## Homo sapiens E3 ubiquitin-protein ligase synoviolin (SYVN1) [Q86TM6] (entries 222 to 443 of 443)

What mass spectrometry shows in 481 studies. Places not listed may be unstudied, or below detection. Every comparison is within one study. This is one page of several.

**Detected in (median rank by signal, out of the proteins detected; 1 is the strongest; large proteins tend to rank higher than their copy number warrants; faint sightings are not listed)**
  iPSC-derived neurons; no. 4100 of 7500 (2 studies, 4000 to 4100)
  MM6 cells; no. 3600 of 5900 (1 study)
  entorhinal cortex; no. 3300 of 4800 (1 study)
  bile duct; no. 3200 of 4600 (1 study)
  head and neck squamous cell carcinoma tumor; no. 4500 of 9200 (1 study)
  peripheral blood leukemia cells; no. 3600 of 5800 (1 study)
  RS4;11 cells; no. 3600 of 5800 (1 study)
  prostate cancer organoids; no. 4000 of 7100 (1 study)
  NB1 cells; no. 4300 of 8300 (2 studies, 4100 to 4600)
  induced pluripotent stem cells; no. 4200 of 7800 (7 studies, 2000 to 5700)
  peripheral blood AML blasts; no. 3600 of 5500 (1 study)
  K562 cells; no. 4100 of 7100 (10 studies, middle half 3200 to 4500)
  SW620 cells; no. 4000 of 6800 (3 studies, 3200 to 4900)
  SW480 cells; no. 4000 of 6900 (7 studies, 2300 to 4900)
  AGS cells; no. 3900 of 6500 (2 studies, 3600 to 4200)
  MOLM-13 cells; no. 4200 of 7600 (2 studies, 4000 to 4400)
  endothelial colony forming cells; no. 4400 of 8300 (1 study)
  esophagus; no. 3800 of 6000 (1 study)
  microglia; no. 4100 of 7200 (1 study)
  low-grade serous ovarian carcinoma cell lines; no. 3600 of 5500 (1 study)
  A549-ACE2 cells; no. 3800 of 6000 (2 studies, 3100 to 4400)
  dermal microvascular endothelial cells; no. 4000 of 6700 (2 studies, 3700 to 4300)
  NCI-H292 cells; no. 3800 of 6000 (1 study)
  Jurkat cells; no. 4400 of 8000 (4 studies, 3100 to 5200)
  PSN1 cells; no. 4600 of 8900 (1 study)
  SW1990 cells; no. 4100 of 7000 (1 study)
  293T cells (Homo sapiens with Severe acute respiratory syndrome coronavirus 2); no. 4300 of 7600 (1 study)
  kidney tubular epithelial cells; no. 4700 of 9200 (1 study)
  ME-1 cells; no. 3800 of 5800 (1 study)
  breast; no. 4200 of 7300 (1 study)
  293T cells; no. 4300 of 7600 (1 study)
  iPSC-derived macrophages; no. 4800 of 9100 (1 study)
  colon goblet cells; no. 4100 of 6800 (1 study)
  neural progenitor cells; no. 4300 of 7500 (2 studies, 3400 to 5300)
  cultured breast cell line; no. 4200 of 6900 (1 study)
  skull; no. 3600 of 5100 (1 study)
  WM239A cells; no. 4200 of 7200 (1 study)
  SK-BR-3 cells; no. 3700 of 5600 (1 study)
  NCI-H660 cells; no. 4900 of 9500 (1 study)
  PLB-985 cells; no. 3900 of 5900 (1 study)
  SU.86.86 cells; no. 4500 of 7900 (1 study)
  A375 cells; no. 4300 of 7000 (6 studies, 3000 to 5800)
  1BR3-hTERT cells; no. 4400 of 7400 (1 study)
  GAMG cells; no. 4400 of 7400 (1 study)
  OCI-AML2 cells; no. 4000 of 6100 (1 study)
  HPAC cells; no. 4000 of 6100 (1 study)
  DKFZ-BT40 cells; no. 3800 of 5600 (1 study)
  kidney cortex; no. 4000 of 6200 (1 study)
  SIG-M5 cells; no. 3900 of 5800 (1 study)
  KBM-7 cells; no. 4500 of 7500 (1 study)
  NALM-6 cells; no. 4700 of 8100 (1 study)
  MIA PaCa-2 cells; no. 4100 of 6100 (5 studies, 2200 to 4200)
  NB4 cells; no. 4000 of 6000 (1 study)
  NCI-H1568 cells; no. 4400 of 7200 (1 study)
  MDA-MB-231-LM2 cells; no. 3900 of 5600 (1 study)
  skin organoid epidermis; no. 4400 of 7100 (1 study)
  tumor; no. 4100 of 6200 (1 study)
  iPSC-derived retinal pigment epithelium; no. 4500 of 7600 (1 study)
  BT-20 cells; no. 4700 of 8100 (1 study)
  CD34+ hematopoietic stem/progenitor cells; no. 4400 of 7000 (1 study)
  HaCaT cells; no. 5000 of 9000 (2 studies, 4900 to 5100)
  1321N1 cells; no. 5500 of 11000 (1 study)
  LS174T cells; no. 4100 of 6000 (1 study)
  KG-1a cells; no. 4100 of 6000 (1 study)
  CD8+ CAR-T cells; no. 4200 of 6400 (1 study)
  BE(2)-C cells; no. 4600 of 7400 (1 study)
  MOLT-4 cells; no. 4200 of 6100 (1 study)
  brain endothelial cells; no. 4900 of 8500 (1 study)
  HAP1 cells; no. 4500 of 7100 (3 studies, 4200 to 4800)
  SaOS-2 cells; no. 4500 of 7000 (1 study)
  RKO cells; no. 4600 of 7300 (2 studies, 4300 to 5000)
  A549 cells (Homo sapiens with Simian adenovirus Y25 with Severe acute respiratory syndrome coronavirus 2); no. 4300 of 6400 (1 study)
  EBC-1 cells; no. 4600 of 7100 (1 study)
  T-ALL cells; no. 4700 of 7500 (1 study)
  fibroblasts (Homo sapiens with Human betaherpesvirus 5); no. 4500 of 6900 (1 study)
  MD55A3 cells; no. 4800 of 7700 (1 study)
  MDA-MB-468 cells; no. 4500 of 6700 (3 studies, 3900 to 4600)
  LP-1 cells; no. 5000 of 8100 (1 study)
  SK-MEL-28 cells; no. 5800 of 11000 (1 study)
  OV81.2 cells; no. 4800 of 7200 (1 study)
  MEG-01 cells; no. 4800 of 7400 (1 study)
  hTERT RPE-1 cells; no. 4800 of 7100 (1 study)
  OPM-2 cells; no. 5100 of 8100 (1 study)
  prefrontal cortex; no. 5200 of 8500 (1 study)
  HEK293 Flp-In cells; no. 5200 of 8400 (1 study)
  osteoblasts; no. 4800 of 7100 (1 study)
  neural stem cells; no. 5300 of 8400 (2 studies, 4300 to 6200)
  A-498 cells; no. 5000 of 7400 (1 study)
  aortic endothelial cells; no. 5400 of 8600 (1 study)
  MFM223 and MDA-MB-231 cells; no. 4900 of 6900 (1 study)
  embryonic stem cells; no. 5700 of 9200 (2 studies, 5600 to 5800)
  KYSE-270 cells; no. 5400 of 8300 (1 study)
  mammary xenograft tumor (Homo sapiens with Mus musculus); no. 5400 of 8100 (1 study)
  colon organoids; no. 5200 of 7500 (1 study)
  MEL202 R625G-DEG cells; no. 5300 of 7900 (1 study)
  JJN-3 cells; no. 5600 of 8400 (1 study)
  SNU-C5 cells (Homo sapiens with Escherichia coli); no. 5900 of 9100 (1 study)
  medulloblastoma; no. 5700 of 8200 (1 study)
  medulloblastoma tumor; no. 5700 of 8300 (1 study)
  T-REx-293 cells; no. 6100 of 8900 (1 study)

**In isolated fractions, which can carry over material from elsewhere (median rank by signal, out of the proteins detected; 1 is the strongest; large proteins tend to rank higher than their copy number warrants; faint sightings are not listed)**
  HEK293T cells, REEP5-positive ER membrane vesicles; no. 590 of 3700 (1 study)
  metastatic melanoma tissue, extracellular vesicles; no. 820 of 6000 (1 study)
  ARPE-19 cells, late endosomes; no. 640 of 2400 (1 study)
  retina, RIPA buffer extract; no. 960 of 4600 (1 study)
  P493-6 cells, membranes; no. 760 of 2700 (1 study)
  PNT2 cells, membranes; no. 820 of 3000 (1 study)
  liver, microsomes; no. 1000 of 3800 (1 study)
  retinal pigment epithelium, mitochondria-enriched fraction; no. 1100 of 4100 (1 study)
  glioblastoma cells, mitochondria-associated membranes; no. 1700 of 7500 (1 study)
  IMR-90 cells, soluble fraction; no. 1900 of 7100 (1 study)
  IMR-90 cells, insoluble fraction; no. 2100 of 7300 (1 study)

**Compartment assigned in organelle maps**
  endoplasmic reticulum; U2OS cells, Flp-In 293 cells, MRC-5 cells, fibroblasts, HFFF2 cells, liver, HEK293 cells, SGBS adipocytes, THP-1 cells, iNeurons, A549 cells

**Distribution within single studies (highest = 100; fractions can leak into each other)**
  upper aerodigestive tract cancer cell lines 100, thyroid cancer cells 73, pancreas cancer cell lines 69, central nervous system cancer cell lines 69, down to biliary tract cancer cell lines 31
  hepatocytes 100, hepatic stellate cells 44, Kupffer cells 40, liver sinusoidal endothelial cells 14
  HL-60 cells 100, MM6 cells 47, Mono-Mac-6 cells 46, RS4;11 cells 44, down to OCI-AML5 cells 15
  P30-OHKUBO cells 100, COG-LL-402h cells 88, NALM-6 cells 88, 380 cells 88, down to HPB-ALL cells 36
  TT cells 100, SU.86.86 cells 40, KYSE-270 cells 22, COR-L24 cells 16
  adipocytes 100, white adipose tissue 56, stromal vascular fraction 28
  PLC/PRF/5 cells 100, HepG2 cells 72, Hep3B cells 57, SNU-387 cells 37, down to HuH-6 cells 10
  fractions of HEK293T cells: REEP5-positive ER membrane vesicles 100, microsomes 10, whole 4
  fractions of HEK293T cells: SEC61b-positive ER membrane vesicles 100, microsomes 15, whole 6
  fractions of MDA-MB-231 cells: motile vesicles 100, large extracellular vesicles 86, blebbisomes 57, small extracellular vesicles 7

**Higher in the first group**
  human 1BR3-hTERT immortalized fibroblasts | 6 Gy irradiation (48 h) vs untreated, in PBRM1 knockout cells | 1.3× (n=2)
  human ASC/TERT1 adipose-derived mesenchymal stem cells carrying an empty vector | osteogenic induction for 14 days vs growth medium (day 0), mock control cells | 4× (n=3)
  human bone marrow-derived mesenchymal stromal cells expanded in culture | adipogenic differentiation (14 days) vs undifferentiated | 3.5× (n=5)
  extracellular vesicles isolated from the interstitium of human colon tissue | colon tumour vs non-tumour mucosa | 1.6× (n=10)
  10-week cortical organoids differentiated from human induced pluripotent stem cells vs human induced pluripotent stem cells (UCLiOO017-A-1 line) | cortical organoids (IDMA medium) vs undifferentiated iPSCs | quantified only in IDMA organoid (n=3)
  10-week cortical organoids differentiated from human induced pluripotent stem cells vs human induced pluripotent stem cells (UCLiOO017-A-1 line) | cortical organoids (BrainPhys medium) vs undifferentiated iPSCs | quantified only in BrainPhys organoid (n=3)
  CT5-3hTERT cancer-associated fibroblast spheroids | omipalisib vs DMSO | 1.9× (n=3)
  cultured human cells (FamB set) | Torin plus ATR inhibitor vs Torin alone | 1.5× (n=4)
  human neocortex-derived neuroepithelial stem cell cultures | 60 days of differentiation vs undifferentiated stem cells | 5.6× (n=3)
  human neocortex-derived neuroepithelial stem cell cultures | 90 days of differentiation vs undifferentiated stem cells | 6.9× (n=3)
  human neocortex-derived neuroepithelial stem cell cultures | 120 days of differentiation vs undifferentiated stem cells | 2.7× (n=2)
  human HCT116 cells with auxin-inducible degron-tagged UPF1 | auxin-induced UPF1 depletion (12 h) vs DMSO | 1.7× (n=3)
  human HCT116 cells with auxin-inducible degron-tagged UPF1 | auxin-induced UPF1 depletion (15 h) vs DMSO | 1.7× (n=5)
  human HCT116 cells with auxin-inducible degron-tagged UPF1 | auxin-induced UPF1 depletion (18 h) vs DMSO | 1.8× (n=5)
  human HCT116 cells with auxin-inducible degron-tagged UPF1 | auxin-induced UPF1 depletion (24 h) vs DMSO | 1.9× (n=4)
  human HFF-1 foreskin fibroblasts | HCMV infection (72 h) vs mock, in wild-type cells | 1.9× (n=4)
  human HFF-1 foreskin fibroblasts | HCMV infection (48 h) vs mock, in ZAP knockout cells | 1.7× (n=4)
  human HT-1080 fibrosarcoma cells | RSL3 vs vehicle (DMSO) | 1.4× (n=3)
  human hiPSC-derived Ngn2-induced neurons vs human hiPSCs | Ngn2-induced neurons (18 days) vs hiPSCs | 49× (n=2)
  H9 human embryonic stem cells differentiating into induced neurons by NGN2 induction | day 4 vs day 0 of neuronal differentiation | 1.4× (n=2)
  H9 human embryonic stem cells differentiating into induced neurons by NGN2 induction | day 6 vs day 0 of neuronal differentiation | 1.5× (n=2)
  H9 human embryonic stem cells differentiating into induced neurons by NGN2 induction | day 8 vs day 0 of neuronal differentiation | 1.7× (n=2)
  H9 human embryonic stem cells differentiating into induced neurons by NGN2 induction | day 10 vs day 0 of neuronal differentiation | 1.9× (n=2); this study has 5 more such comparisons
  human iPSC-derived cells carrying doxycycline-inducible NGN2, cultured feeder-free | day 7 of neuronal induction vs undifferentiated iPSCs | 2.7× (n=3)
  human iPSC-derived cells carrying doxycycline-inducible NGN2, cultured feeder-free | day 14 of neuronal induction vs undifferentiated iPSCs | 3.2× (n=3)
  human induced pluripotent stem cells differentiated into keratinocytes in culture | day 17 of differentiation vs day 0 | 1.7× (n=5)
  human KOLF2.1J iPSCs differentiated into neurons in culture | day 7 of neuronal differentiation vs undifferentiated iPSCs | 4.4× (n=5)
  human KOLF2.1J iPSCs differentiated into neurons in culture | day 10 of neuronal differentiation vs undifferentiated iPSCs | 5.9× (n=5)
  human KOLF2.1J iPSCs differentiated into neurons in culture | day 14 of neuronal differentiation vs undifferentiated iPSCs | 7.6× (n=5)
  human KOLF2.1J iPSCs differentiated into neurons in culture | day 21 of neuronal differentiation vs undifferentiated iPSCs | 6.7× (n=5)
  human KOLF2.1J iPSCs differentiated into neurons in culture | day 28 of neuronal differentiation vs undifferentiated iPSCs | 2.7× (n=5)
  human Ff-I01 iPSCs differentiated into hepatocyte-like cells in 2D culture | day 7 of differentiation vs day 0 iPSCs | 2.3× (n=3)
  human Ff-I01 iPSCs differentiated into hepatocyte-like cells in 2D culture | day 9 of differentiation vs day 0 iPSCs | 2.6× (n=3)
  human Ff-I01 iPSCs differentiated into hepatocyte-like cells in 2D culture | day 11 of differentiation vs day 0 iPSCs | 4.6× (n=3)
  human Ff-I01 iPSCs differentiated into hepatocyte-like cells in 2D culture | day 13 of differentiation vs day 0 iPSCs | 5.8× (n=3); this study has 2 more such comparisons
  human K562 leukemia cells | CDS2 knockout vs control sgRNA | 1.7× (n=4)
  lysosomes isolated by Lyso-IP from human K562 CRISPRi cells (total lysosomal extract) | ATP6V1E1 knockdown vs non-targeting control | 1.4× (n=3)
  immortalized human KM155C25 skeletal muscle satellite cells | differentiation day 2 (48 h) vs proliferating myoblasts (day -1) | 1.3× (n=3)
  immortalized human KM155C25 skeletal muscle satellite cells | differentiation day 3 (72 h) vs proliferating myoblasts (day -1) | 1.8× (n=3)
  immortalized human KM155C25 skeletal muscle satellite cells | differentiation day 4 (96 h) vs proliferating myoblasts (day -1) | 2× (n=3)
  liver tissue from patients with hepatocellular carcinoma | hepatocellular carcinoma tumor vs adjacent non-tumor tissue | 1.5× (n=124)
  immune cell-depleted cell pellets (tumor, hepatocyte and stromal cells) from liver tissue of patients with hepatocellular carcinoma | hepatocellular carcinoma tumor vs adjacent non-tumorous liver | 1.8× (n=29)
  human LM3 hepatocellular carcinoma cells | MALAT1 knockdown vs negative control | 1.9× (n=3)
  human LNCaP cells grown in charcoal-stripped serum medium | 10 nM R1881 vs ethanol vehicle | 2.1× (n=3)
  human LNCaP cells | compound T (48 h) vs DMSO | 1.6× (n=3)
  human MCF10A cells | TGF-β1 (10 days) vs untreated | 1.4× (n=2)
  human MCF7 breast cancer cells | long-term estrogen deprivation vs parental regular medium | 1.5× (n=3)
  human MDA-MB-231 breast cancer cells | palbociclib (7 days) vs DMSO, in serum-containing medium | 1.5× (n=2)
  human MDA-MB-231 breast cancer cells | palbociclib (7 days) vs DMSO, serum-free medium for the last 24 h | 1.4× (n=3)
  pancreatic cells differentiated in vitro from human embryonic stem cell line HUES8 | day 59 duct-like organoids vs day 13 pancreatic progenitors | 2.5× (n=3)
  human PaTu-8988T pancreatic cancer cells | 5 uM brequinar (24 h) vs DMSO | 1.3× (n=3)
  human PC3 prostate cancer cells vs human RWPE-1 benign prostate epithelial cells | PC3 prostate cancer cells vs benign RWPE-1 cells, both in MEM | 1.8× (n=3)
  in vitro differentiated human SGBS adipocytes | 10 µM TBBPA vs DMSO (8 days) | 1.5× (n=4)
  human SH-SY5Y neuroblastoma cells | differentiation for 10 days vs undifferentiated, wild type | 1.5× (n=3)
  human SW1222 colorectal cancer cells | acidic pH 6.4 vs pH 7.4, both in hypoxia | 1.5× (n=3)
  PMA-differentiated human THP-1 macrophages vs human THP-1 cells | PMA-differentiated M0 macrophages vs undifferentiated THP-1 monocytes | 2.3× (n=3)
  human VCaP prostate cancer cells after 2 days in hormone-deprived medium | 1 nM R1881 for 28 h vs DMSO | 1.6× (n=3)

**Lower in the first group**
  migrasomes purified from human 786-O renal carcinoma cells | ITM2B knockdown vs control | 2× (n=3)
  human induced pluripotent stem cells 201B7 vs human dermal fibroblasts HDF1388 in culture | iPSC 201B7 vs parental dermal fibroblasts | 1.9× (n=3)
  formalin-fixed paraffin-embedded pancreas tissue from people | acinar cell carcinoma vs normal | 3.5× (n=9)
  formalin-fixed paraffin-embedded pancreas tissue from people | pancreatoblastoma vs normal | 4.9× (n=9)
  formalin-fixed paraffin-embedded pancreas tissue from people | pancreatic ductal adenocarcinoma vs normal | 4.4× (n=9)
  human pancreatic ductal adenocarcinoma cells | JWJ-01-306 (3 days) vs DMSO | 2.1× (n=3)
  human pancreatic ductal adenocarcinoma cells | sotorasib plus JWJ-01-306 vs sotorasib alone (3 days) | 3.1× (n=3)
  human RPE1 cells arrested in G1 with palbociclib | enlarged cells vs contact-inhibited cells, both in palbociclib for 6 days | 1.4× (n=3)
  syncytiotrophoblasts differentiated in culture from human trophoblast stem cells | BAP1 overexpression vs control, after syncytiotrophoblast differentiation | 2.1× (n=3)
  human U251 glioblastoma cells under continuous temozolomide treatment | temozolomide for 6 days vs untreated | 1.7× (n=5)

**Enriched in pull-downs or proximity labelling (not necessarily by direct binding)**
  anti-FLAG pull-downs from human 293FT cells | FLAG-SPSB1 pull-down vs empty vector pull-down | quantified only in SPSB1 bait (n=4)
  anti-HA pull-downs of ER-enriched post-mitochondrial fractions from human A549 cells | calnexin-HA pull-down vs untagged-cell pull-down, mock-infected | 6.3× (n=6)
  GFP pull-downs from human cultured epithelial cells | TXNDC15-GFP pull-down vs control IP | quantified only in TXNDC15-GFP IP (n=2)
  neutravidin pull-downs of clicked probe-labeled proteins from human epithelial cancer cells | x-alk-IAA probe with UV vs DMSO vehicle | quantified only in x-alk-IAA UV (n=4)
  neutravidin pull-downs of clicked probe-labeled proteins from human epithelial cancer cells | x-alk-IAA probe with UV vs without UV | quantified only in x-alk-IAA UV (n=4)
  anti-FLAG pull-downs from human HaCaT keratinocytes expressing FLAG-tagged dengue virus envelope protein | E273T envelope pull-down vs control pull-down | quantified only in HaCaT E273T (n=3)
  Strep-Tactin pull-downs from human HEK293 Jump-In cells expressing Strep-HA tagged bait | SLC6A8 wild-type pull-down vs GFP alone | quantified only in SLC6A8 WT (n=2)
  streptavidin pull-downs of biotinylated proteins from human HEK293 T-REx cells expressing miniTurboID-V5 | PRICKLE2 miniTurboID vs miniTurboID alone | 7.2× (n=5)
  streptavidin pull-downs of biotinylated proteins from human HEK293 T-REx cells expressing miniTurboID-V5 | PRICKLE3 miniTurboID vs miniTurboID alone | 7.8× (n=5)
  anti-HA pull-downs from human Huh7.5 hepatoma cells | HA-tagged VCP pull-down vs empty-vector control pull-down, mock-infected | quantified only in VCP mock (n=5)
  XO44 probe pull-downs from human MV4-11 cells | 1 µM XO44 probe vs no probe (DMSO only) | quantified only in Probe only (n=2)
  streptavidin pull-downs from human cells with doxycycline-induced NRAS Q61R expression after 14 days of senescence induction | 673A-Ald probe pull-down vs DMSO no-probe control | quantified only in 673A-Ald probe (n=4)
  streptavidin pull-downs from human cells with doxycycline-induced NRAS Q61R expression after 14 days of senescence induction | 673A-MA probe pull-down vs DMSO no-probe control | quantified only in 673A-MA probe (n=4)
  biotin-azide Neutravidin pull-downs of photo-crosslinked probe-labelled proteins from human SJSA-1 cells | OB-b3 probe (1 µM) vs null probe (20 µM) | quantified only in OB-b3 probe (n=4)
  biotin-azide Neutravidin pull-downs of photo-crosslinked probe-labelled proteins from human SJSA-1 cells | OP-1 probe (10 µM) vs null probe (20 µM) | quantified only in OP-1 probe (n=4)
  biotin-azide Neutravidin pull-downs of photo-crosslinked probe-labelled proteins from human SJSA-1 cells | PP-2 probe (5 µM) vs null probe (20 µM) | quantified only in PP-2 probe (n=4)

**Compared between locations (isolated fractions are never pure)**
  Homo sapiens | primary adipocytes vs stromal vascular fraction | 3.6× higher (n=7)
  Homo sapiens CD4+ T cells | membrane/organelle fraction vs cytosol, resting cells | 3.5× higher (n=3)
  cortical brain tissue of healthy adult humans | isolated cerebral vessels vs bulk cortical tissue | 2.7× higher (n=4)
  human HEK293T cells expressing cleavable epitope-tagged REEP5 | microsomes vs cell lysate | 2.6× higher (n=3)
  Homo sapiens | HepG2 cells vs PH5CH hepatocytes | 2.8× higher (n=3)
  Homo sapiens | liver sinusoidal endothelial cells vs hepatocytes | 7.3× lower (n=3)
  extracellular vesicles from human MDA-MB-231 breast cancer cells | MoVes vs small EVs | 15× higher (n=3)
  Homo sapiens | ductal organoids vs exocrine tissue | 5.3× lower (n=2)
  Homo sapiens | islets vs exocrine tissue, non-pregnant | 1.8× lower (n=6)

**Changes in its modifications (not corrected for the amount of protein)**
  S613 phosphorylation (Q86TM6): human OVCAR5 ovarian cancer cells | cisplatin for 24 h vs untreated, V5 control cells | 2× lower (n=4)
  S613 phosphorylation (Q86TM6): human OVCAR5 ovarian cancer cells | cisplatin for 24 h vs untreated, V5-CT45 cells | 1.8× lower (n=4)
  S613 phosphorylation (Q86TM6): human pancreatic ductal adenocarcinoma cells | copanlisib (24 h) vs vehicle control (24 h) | 1.7× lower (n=3)
  S613 phosphorylation (Q86TM6): human pancreatic ductal adenocarcinoma cells | copanlisib plus subasumstat (24 h) vs vehicle control (24 h) | 1.6× lower (n=3)
  S613 phosphorylation (Q86TM6): human skin-derived mast cells cultured from skin | SCF (30 min) vs untreated | quantified only in SCF 30 min (n=3)
  S613 phosphorylation (Q86TM6): human skin-derived mast cells cultured from foreskin tissue | SCF (30 min) vs untreated | quantified only in SCF 30 min (n=3)
  S613 phosphorylation (Q86TM6): human SW-480 colorectal adenocarcinoma cells | LB-100 (4 µM, 12 h) vs untreated | 1.6× higher (n=4)
  S613 phosphorylation (Q86TM6): human SW837 colorectal cancer cells | MRTX1257 (72 h) vs DMSO | 1.3× lower (n=4)